# Homo sapiens A disintegrin and metalloproteinase with thrombospondin motifs 9 (ADAMTS9)

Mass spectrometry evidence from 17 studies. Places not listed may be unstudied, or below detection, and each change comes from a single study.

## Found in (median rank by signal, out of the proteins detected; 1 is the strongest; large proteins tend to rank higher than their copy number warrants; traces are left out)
lentoid bodies  rank 2900 of 8700 (1 study)
cardiac organoids  rank 3100 of 6600 (1 study)
hCMEC/D3 cells  rank 3200 of 5500 (2 studies, 2000 to 4400)
choroid plexus organoids  rank 4000 of 6300 (1 study)
MDA-MB-231 cells  rank 5300 of 9400 (1 study)
Merkel cell carcinoma xenograft tumor (Homo sapiens with Mus musculus)  rank 5700 of 11000 (1 study)
SH-SY5Y cells  rank 5900 of 8700 (3 studies, 4300 to 6100)
KCNR cells  rank 6100 of 8700 (1 study)
iPSC-derived cardiomyocytes  rank 6800 of 11000 (1 study)

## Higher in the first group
10 mM FAC vs untreated [human Huh7 hepatoma cells]: quantified only in 10 mM FAC (n=4)
induced hepatocytes vs iPSCs, both control [induced hepatocytes differentiated from human iPSCs in culture vs human induced pluripotent stem cells]: quantified only in iHep control (n=5)
day 7 of differentiation vs day 0 iPSCs [human Ff-I01 iPSCs differentiated into hepatocyte-like cells in 2D culture]: 2.7x (n=3)
day 9 of differentiation vs day 0 iPSCs [human Ff-I01 iPSCs differentiated into hepatocyte-like cells in 2D culture]: 2.9x (n=3)
day 11 of differentiation vs day 0 iPSCs [human Ff-I01 iPSCs differentiated into hepatocyte-like cells in 2D culture]: 2.7x (n=3)
day 13 of differentiation vs day 0 iPSCs [human Ff-I01 iPSCs differentiated into hepatocyte-like cells in 2D culture]: 2.2x (n=3); this study has 2 more such comparisons
retinoic acid in 10% FBS for 6 days vs undifferentiated [human SH-SY5Y neuroblastoma cells]: 9.6x (n=3)
retinoic acid then retinoic acid plus TPA in 10% FBS for 6 days vs undifferentiated [human SH-SY5Y neuroblastoma cells]: 10x (n=3)
retinoic acid in 3% FBS for 6 days vs undifferentiated [human SH-SY5Y neuroblastoma cells]: 5.5x (n=3)
retinoic acid then retinoic acid plus TPA in 3% FBS for 6 days vs undifferentiated [human SH-SY5Y neuroblastoma cells]: 5.6x (n=3)

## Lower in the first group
term vs second trimester gestation [extracellular vesicles isolated from human amniotic fluid]: 2.2x (n=6)
10 mM FAC with copper vs 10 mM FAC alone [human Huh7 hepatoma cells]: 1.6x (n=4)
IFN-γ (24 h) vs no IFN-γ, both with PTP4A1 siRNA [human NCI-H1944 lung adenocarcinoma cells]: 1.7x (n=3)
IFN-γ (48 h) vs no IFN-γ, both with PTP4A1 siRNA [human NCI-H1944 lung adenocarcinoma cells]: 1.7x (n=3)